## Dgke (Diacylglycerol kinase), Rattus norvegicus [A0A096UWG9]

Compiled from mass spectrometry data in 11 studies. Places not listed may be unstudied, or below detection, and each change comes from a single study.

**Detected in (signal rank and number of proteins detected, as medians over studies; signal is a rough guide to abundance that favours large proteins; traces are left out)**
- neurointermediate lobe of pituitary [no. 2700 of 7800 (1 study)]
- frontal cortex [no. 2600 of 6700 (1 study)]
- medial prefrontal cortex [no. 2800 of 4500 (1 study)]
- hippocampus [no. 3900 of 8500 (2 studies)]
- cultured neuronal cells [no. 3500 of 6300 (1 study)]
- spinal cord [no. 4000 of 6700 (2 studies, 3800 to 4300)]
- INS-1E cells [no. 6600 of 10000 (1 study)]

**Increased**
- 3D spheroid culture vs 2D monolayer culture [primary cells from DMBA-induced mammary tumours of female Wistar rats, expanded in culture]: 1.7× (n=5)

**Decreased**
- 7-day myotubes vs undifferentiated myoblasts [membrane-enriched fraction of rat L6 myoblast cell line differentiated into myotubes]: 1.8× (n=3)

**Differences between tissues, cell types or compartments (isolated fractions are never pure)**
- membrane fraction vs total lysate [Rattus norvegicus INS-1E cells]: 2.2× higher (n=3)